Title: gish, Gilgamesh, isoform L in Drosophila melanogaster

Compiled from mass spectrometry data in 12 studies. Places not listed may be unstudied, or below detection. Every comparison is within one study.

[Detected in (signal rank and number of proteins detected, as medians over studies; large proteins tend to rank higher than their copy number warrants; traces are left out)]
- head: #920 of 5300 (3 studies, 910 to 1300)
- testis: #960 of 5700 (1 study)
- prepupa: #1700 of 6900 (1 study)
- larva: #2200 of 5100 (2 studies, 2100 to 2400)
- midgut: #1600 of 2400 (1 study)
- S2R+ cells: #2400 of 4200 (1 study)

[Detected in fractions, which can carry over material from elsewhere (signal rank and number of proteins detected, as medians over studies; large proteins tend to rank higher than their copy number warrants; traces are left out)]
- embryo, nucleus: #1000 of 3600 (1 study)
- S2 cells, lipid droplets: #1200 of 4100 (1 study)

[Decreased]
- salm knockdown vs wild type, in indirect flight muscles of adult Drosophila melanogaster: 3.1× (n=2)

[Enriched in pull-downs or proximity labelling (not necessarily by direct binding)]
- active TurboID-Rab2 Q65L vs inactive TurboID-Rab2 S20N, in streptavidin pull-downs of biotinylated proteins from flies with pan-neuronal expression of TurboID-Rab2: 3.2× (n=4)

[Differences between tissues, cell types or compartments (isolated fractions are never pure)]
- jump muscle vs flight muscle, in Drosophila melanogaster: 2.2× lower (n=2)